SET domain-containing protein, putative (Tb927.9.10100), Trypanosoma brucei [Tb927.9.10100:mRNA-p1]

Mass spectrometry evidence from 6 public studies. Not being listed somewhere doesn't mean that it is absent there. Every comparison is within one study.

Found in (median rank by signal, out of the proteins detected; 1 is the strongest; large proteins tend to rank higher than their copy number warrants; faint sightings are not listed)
bloodstream form — no. 260 of 3900 (1 study)
cultured cells — no. 270 of 3700 (4 studies, 110 to 900)

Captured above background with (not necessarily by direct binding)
anti-GFP pull-downs from procyclic-form Trypanosoma brucei brucei cells | eYFP-MVP1 pull-down vs untagged parental control, Triton X-100 low salt | 3.6x (n=3)